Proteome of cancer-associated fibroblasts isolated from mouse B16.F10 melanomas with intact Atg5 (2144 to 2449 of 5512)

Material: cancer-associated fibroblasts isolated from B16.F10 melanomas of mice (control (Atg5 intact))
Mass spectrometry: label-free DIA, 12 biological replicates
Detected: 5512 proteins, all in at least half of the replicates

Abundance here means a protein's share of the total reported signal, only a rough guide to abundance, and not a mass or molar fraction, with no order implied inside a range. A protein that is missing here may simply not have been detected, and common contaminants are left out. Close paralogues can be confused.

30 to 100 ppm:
gene,protein_name
Abcf3,ATP-binding cassette sub-family F member 3
Acp6,Lysophosphatidic acid phosphatase type 6
Ada,Adenosine deaminase
Adh7,All-trans-retinol dehydrogenase [NAD(+)] ADH7
Adnp,Activity-dependent neuroprotector homeobox protein
Aga,N(4)-(beta-N-acetylglucosaminyl)-L-asparaginase
Agpat3,1-acyl-sn-glycerol-3-phosphate acyltransferase gamma
Agpat5,1-acyl-sn-glycerol-3-phosphate acyltransferase epsilon
Akap8l,A-kinase anchor protein 8-like
Alad,Delta-aminolevulinic acid dehydratase
Aldh5a1,"Succinate-semialdehyde dehydrogenase, mitochondrial"
Als2,Alsin
Ank3/Ank2,Ankyrin-3
Ano10,Anoctamin-10
Anxa11,Annexin A11
Apmap,Adipocyte plasma membrane-associated protein
Apoo,MICOS complex subunit Mic26
Appl2,DCC-interacting protein 13-beta
Arfgap1,ADP-ribosylation factor GTPase-activating protein 1
Arfgap3,ADP-ribosylation factor GTPase-activating protein 3
Arhgap17,Rho GTPase-activating protein 17
Arhgap5,Rho GTPase-activating protein 5
Arhgef7,Rho guanine nucleotide exchange factor 7
Arl2,ADP-ribosylation factor-like protein 2
Arl6ip5,PRA1 family protein 3
Arsb,Arylsulfatase B
Arsg,Arylsulfatase G
Asb15,Ankyrin repeat and SOCS box protein 15
Asph,Aspartyl/asparaginyl beta-hydroxylase
Astn2,Astrotactin-2
Ate1,Arginyl-tRNA--protein transferase 1
Atp2b1/Atp2b4,Plasma membrane calcium-transporting ATPase 1
Atp7a,Copper-transporting ATPase 1
Bccip,BRCA2 and CDKN1A-interacting protein
Bysl,Bystin
C2cd2l,Phospholipid transfer protein C2CD2L
Carm1,Histone-arginine methyltransferase CARM1
Casc3,Protein CASC3
Casp6,Caspase-6
Cbr4,3-oxoacyl-[acyl-carrier-protein] reductase
Cc2d1b,Coiled-coil and C2 domain-containing protein 1B
Cdipt,CDP-diacylglycerol--inositol 3-phosphatidyltransferase
Cdk1,Cyclin-dependent kinase 1
Cdkn2aip,CDKN2A-interacting protein
Cds2,Phosphatidate cytidylyltransferase 2
Cep170,Centrosomal protein of 170 kDa
Chchd4,Mitochondrial intermembrane space import and assembly protein 40
Chd7/Chd6/Chd2/…,Chromodomain-helicase-DNA-binding protein 7
Ciapin1,Anamorsin
Cisd1,CDGSH iron-sulfur domain-containing protein 1
Clip2,CAP-Gly domain-containing linker protein 2
Cmss1,Protein CMSS1
Cnpy3,Protein canopy homolog 3
Coasy,Bifunctional coenzyme A synthase
Cops4,COP9 signalosome complex subunit 4
Cops6,COP9 signalosome complex subunit 6
Cops8,COP9 signalosome complex subunit 8
Cpne2,Copine-2
Creld1,Protein disulfide isomerase Creld1
Cryzl1,Quinone oxidoreductase-like protein 1
Cstf3,Cleavage stimulation factor subunit 3
Ctbp1,C-terminal-binding protein 1
Ctsh,Pro-cathepsin H
Ctsl,Procathepsin L
Cul2,Cullin-2
Cul4b,Cullin-4B
Cul5,Cullin-5
Dcaf13,DDB1- and CUL4-associated factor 13
Dcaf8,DDB1- and CUL4-associated factor 8
Dctn2,Dynactin subunit 2
Dcun1d1,DCN1-like protein 1
Ddx10,Probable ATP-dependent RNA helicase DDX10
Degs1,Sphingolipid delta(4)-desaturase DES1
Dennd4c,DENN domain-containing protein 4C
Dglucy,"D-glutamate cyclase, mitochondrial"
Dhx38,RNA helicase
Dido1,Death-inducer obliterator 1
Dimt1,Dimethyladenosine transferase
Dip2a,Disco-interacting protein 2 homolog A
Dis3l2,DIS3-like exonuclease 2
Dnaaf10,Dynein axonemal assembly factor 10
Dnajb1,DnaJ homolog subfamily B member 1
Dnajc9,DnaJ homolog subfamily C member 9
Dnttip2,Deoxynucleotidyltransferase terminal-interacting protein 2
Dtd2,D-aminoacyl-tRNA deacylase 2
Dync1li2,Cytoplasmic dynein 1 light intermediate chain 2
Dynlrb1,Dynein light chain roadblock-type 1
Eci2,Enoyl-CoA delta isomerase 2
Edc4,Enhancer of mRNA-decapping protein 4
Eef1e1,Eukaryotic translation elongation factor 1 epsilon-1
Eif2b5,Translation initiation factor eIF2B subunit epsilon
Eipr1,EARP and GARP complex-interacting protein 1
Elp3,Elongator complex protein 3
Emd,Emerin
Emg1,Ribosomal RNA small subunit methyltransferase NEP1
Eral1,"GTPase Era, mitochondrial"
Esf1,ESF1 homolog
Exosc10,Exosome complex component 10
Exosc2,Exosome complex component RRP4
Fam50a/Fam50b,Protein FAM50A
Fkbp11,Peptidyl-prolyl cis-trans isomerase FKBP11
Flad1,FAD synthase
Gabarapl1,Gamma-aminobutyric acid receptor-associated protein-like 1
Gale,UDP-glucose 4-epimerase
Glyr1,Cytokine-like nuclear factor N-PAC
Gmds,"GDP-mannose 4,6 dehydratase"
Gnl1,Guanine nucleotide-binding protein-like 1
Golgb1,"Golgi autoantigen, golgin subfamily b, macrogolgin 1"
Gopc,Golgi-associated PDZ and coiled-coil motif-containing protein
Gosr1,Golgi SNAP receptor complex member 1
Gpaa1,GPI-anchor transamidase component GPAA1
Grwd1,Glutamate-rich WD repeat-containing protein 1
Gstz1,Maleylacetoacetate isomerase
Gtf3c3,"General transcription factor IIIC, polypeptide 3"
Hacd3,Very-long-chain (3R)-3-hydroxyacyl-CoA dehydratase 3
Hgs,Hepatocyte growth factor-regulated tyrosine kinase substrate
Hmga2,High mobility group protein HMGI-C
Hmgcs1,"Hydroxymethylglutaryl-CoA synthase, cytoplasmic"
Hmgn1,Non-histone chromosomal protein HMG-14
Hmox1,Heme oxygenase 1
Hpgds,Hematopoietic prostaglandin D synthase
Hypk,Huntingtin-interacting protein K
Ifrd1,Interferon-related developmental regulator 1
Ik,Protein Red
Iqsec1,IQ motif and SEC7 domain-containing protein 1
Ireb2,Iron-responsive element-binding protein 2
Irf3,Interferon regulatory factor 3
Isg15,Ubiquitin-like protein ISG15
Kcmf1,E3 ubiquitin-protein ligase KCMF1
Kdm1a,Lysine-specific histone demethylase 1A
Kdm3a,Lysine-specific demethylase 3A
Kdsr,3-ketodihydrosphingosine reductase
Kif21a,Kinesin-like protein KIF21A
Kif2c,Kinesin-like protein KIF2C
Klc1,Kinesin light chain 1
L2hgdh,"L-2-hydroxyglutarate dehydrogenase, mitochondrial"
L3hypdh,Trans-L-3-hydroxyproline dehydratase
Lactb,"Serine beta-lactamase-like protein LACTB, mitochondrial"
Lamtor2,Ragulator complex protein LAMTOR2
Lclat1,Lysocardiolipin acyltransferase 1
Ldah,Lipid droplet-associated hydrolase
Lgals8,Galectin-8
Lmbrd1,Lysosomal cobalamin transport escort protein LMBD1
Lrba,Lipopolysaccharide-responsive and beige-like anchor protein
Lyar,Cell growth-regulating nucleolar protein
Manba,Beta-mannosidase
Map2,Microtubule-associated protein 2
Max,Protein max
Mccc2,"Methylcrotonoyl-CoA carboxylase beta chain, mitochondrial"
Mms19,MMS19 nucleotide excision repair protein homolog
Mob1a/Mob1b,MOB kinase activator 1A
Mospd2,Motile sperm domain-containing protein 2
Mpc2,Mitochondrial pyruvate carrier 2
Mpp1,55 kDa erythrocyte membrane protein
Mpst,3-mercaptopyruvate sulfurtransferase
Mre11,Double-strand break repair protein MRE11
Mrpl1,Large ribosomal subunit protein uL1m
Mrpl16,Large ribosomal subunit protein uL16m
Mrpl2,Large ribosomal subunit protein uL2m
Mrpl34,Large ribosomal subunit protein bL34m
Mrpl44,Large ribosomal subunit protein mL44
Mrpl45,Large ribosomal subunit protein mL45
Mrpl47,Large ribosomal subunit protein uL29m
Mrps23,Small ribosomal subunit protein mS23
Mrps26,Small ribosomal subunit protein mS26
Mrps28,Small ribosomal subunit protein bS1m
Mrps9,Small ribosomal subunit protein uS9m
Mrtfb,Myocardin-related transcription factor B
Msh2,DNA mismatch repair protein Msh2
Msh6,DNA mismatch repair protein Msh6
Msi1/Msi2,RNA-binding protein Musashi homolog 1
Msra,Mitochondrial peptide methionine sulfoxide reductase
Mtch1,Mitochondrial carrier homolog 1
Mtmr2,"Phosphatidylinositol-3,5-bisphosphate 3-phosphatase MTMR2"
Myo18a,Unconventional myosin-XVIIIa
Myo1b,Unconventional myosin-Ib
Naa10/Naa11,N-alpha-acetyltransferase 10
Nasp,Nuclear autoantigenic sperm protein
Ncoa5,Nuclear receptor coactivator 5
Ndrg3,Protein NDRG3
Ndufa10,"NADH dehydrogenase [ubiquinone] 1 alpha subcomplex subunit 10, mitochondrial"
Ndufa12,NADH dehydrogenase [ubiquinone] 1 alpha subcomplex subunit 12
Ndufv1,"NADH dehydrogenase [ubiquinone] flavoprotein 1, mitochondrial"
Nfkb1,Nuclear factor NF-kappa-B p105 subunit
Nhlrc2,NHL repeat-containing protein 2
Ntmt1,N-terminal Xaa-Pro-Lys N-methyltransferase 1
Nudcd3,NudC domain-containing protein 3
Nudt3,Diphosphoinositol polyphosphate phosphohydrolase 1
Nup160,Nuclear pore complex protein Nup160
Nup50,Nuclear pore complex protein Nup50
Nutf2,Nuclear transport factor 2
Odr4,Protein odr-4 homolog
Ogfr,Opioid growth factor receptor
Pacc1,Proton-activated chloride channel
Pam16,Mitochondrial import inner membrane translocase subunit TIM16
Parp3,Protein mono-ADP-ribosyltransferase PARP3
Pcbp4,Poly(rC)-binding protein 4
Pccb,"Propionyl-CoA carboxylase beta chain, mitochondrial"
Pdlim1,PDZ and LIM domain protein 1
Pgp,Glycerol-3-phosphate phosphatase
Phactr4,Phosphatase and actin regulator 4
Pih1d1,PIH1 domain-containing protein 1
Pik3r4,Phosphoinositide 3-kinase regulatory subunit 4
Pip5k1a,Phosphatidylinositol 4-phosphate 5-kinase type-1 alpha
Plekhf2,Pleckstrin homology domain-containing family F member 2
Pmpcb,Mitochondrial-processing peptidase subunit beta
Pnpla8,Calcium-independent phospholipase A2-gamma
Pofut1,GDP-fucose protein O-fucosyltransferase 1
Poglut1,Protein O-glucosyltransferase 1
Ppfia1,Ppfia1 protein
Ppfia2,Liprin-alpha-2
Ppme1,Protein phosphatase methylesterase 1
Ppp1cc,Serine/threonine-protein phosphatase PP1-gamma catalytic subunit
Ppp1r21,Protein phosphatase 1 regulatory subunit 21
Prkaca,cAMP-dependent protein kinase catalytic subunit alpha
Prkar2b,cAMP-dependent protein kinase type II-beta regulatory subunit
Prkcq,Protein kinase C theta type
Prpf4,U4/U6 small nuclear ribonucleoprotein Prp4
Prpsap2,Phosphoribosyl pyrophosphate synthase-associated protein 2
Prrc1,Protein PRRC1
Prune1,Exopolyphosphatase PRUNE1
Psmd14,26S proteasome non-ATPase regulatory subunit 14
Ptcd3,Small ribosomal subunit protein mS39
Pum1,Pumilio homolog 1
Pum3,Pumilio homolog 3
Pus1,Pseudouridylate synthase 1 homolog
Pycr1,"Pyrroline-5-carboxylate reductase 1, mitochondrial"
Q3TQI7,Splicing factor C9orf78 homolog
Q3UE31,Uncharacterized protein KIAA0930 homolog
Qrsl1,"Glutamyl-tRNA(Gln) amidotransferase subunit A, mitochondrial"
Rab33b,Ras-related protein Rab-33B
Rab43,Ras-related protein Rab-43
Rab8b,Ras-related protein Rab-8B
Rab9a,Ras-related protein Rab-9A
Rabgef1,Rab5 GDP/GTP exchange factor
Rad23a,UV excision repair protein RAD23 homolog A
Rasa3,Ras GTPase-activating protein 3
Rbbp6,E3 ubiquitin-protein ligase RBBP6
Rbm15,RNA-binding protein 15
Rbms2,"RNA-binding motif, single-stranded-interacting protein 2"
Rbp4,Retinol-binding protein 4
Rcc1,Regulator of chromosome condensation
Rpp38,Ribonuclease P protein subunit p38
Rrp12,RRP12-like protein
Rrp9,U3 small nucleolar RNA-interacting protein 2
Rrs1,Ribosome biogenesis regulatory protein homolog
Safb2,Scaffold attachment factor B2
Sap18,Histone deacetylase complex subunit SAP18
Sbds,Ribosome maturation protein SBDS
Scamp1,Secretory carrier-associated membrane protein 1
Scfd1,Sec1 family domain-containing protein 1
Sco2,"Protein SCO2 homolog, mitochondrial"
Sec24b,"Sec24-related gene family, member B (S. cerevisiae)"
Shmt1,"Serine hydroxymethyltransferase, cytosolic"
Skic3,Superkiller complex protein 3
Skic8,Superkiller complex protein 8
Slc12a4,Solute carrier family 12 member 4
Slc25a17,Peroxisomal membrane protein PMP34
Slc38a2,Sodium-coupled neutral amino acid symporter 2
Slc4a1ap,"Solute carrier family 4 (anion exchanger), member 1, adaptor protein"
Sntb1,Beta-1-syntrophin
Snx15,Sorting nexin-15
Snx9,Sorting nexin-9
Srpk1,SRSF protein kinase 1
Srsf4,Serine/arginine-rich splicing factor 4
Stat6,Signal transducer and transcription activator 6
Steep1,STING ER exit protein
Stom,Stomatin
Sumo1,Small ubiquitin-related modifier 1
Supt4h1a/Supt4h1b,Transcription elongation factor SPT4-A
Szrd1,SUZ RNA-binding domain-containing
Taco1,Translational activator of cytochrome c oxidase 1
Tbrg4,FAST kinase domain-containing protein 4
Tex264,Testis-expressed protein 264 homolog
Tmed3,Transmembrane emp24 domain-containing protein 3
Tmem165,Putative divalent cation/proton antiporter TMEM165
Tmem245,Transmembrane protein 245
Tmem263,Transmembrane protein 263
Tnks1bp1,182 kDa tankyrase-1-binding protein
Top2a,DNA topoisomerase 2-alpha
Tpr,Nucleoprotein TPR
Trmt1l,tRNA (guanine(27)-N(2))-dimethyltransferase
Txlna,Alpha-taxilin
Ube2v2,Ubiquitin-conjugating enzyme E2 variant 2
Ube3c,Ubiquitin-protein ligase E3C
Uchl5,Ubiquitin carboxyl-terminal hydrolase isozyme L5
Ufd1,Ubiquitin recognition factor in ER-associated degradation protein 1
Umps,Uridine 5'-monophosphate synthase
Upf2,Regulator of nonsense transcripts 2
Uqcrh,"Cytochrome b-c1 complex subunit 6, mitochondrial"
Usp7,Ubiquitin carboxyl-terminal hydrolase 7
Vamp3,Vesicle-associated membrane protein 3
Vps33a,Vacuolar protein sorting-associated protein 33A
Vps4b,Vacuolar protein sorting-associated protein 4B
Washc1,WASH complex subunit 1
Wdr11,WD repeat-containing protein 11
Wdr26,WD repeat-containing protein 26
Wdr36,WD repeat domain 36
Wdr48,WD repeat-containing protein 48
Wdr6,tRNA (34-2'-O)-methyltransferase regulator WDR6
Wfs1,Wolframin
Wnk1,Serine/threonine-protein kinase WNK1
Xpo4,Exportin-4
Xpot,Exportin-T
Ythdf3,YTH domain-containing family protein 3
Zw10,Centromere/kinetochore protein zw10 homolog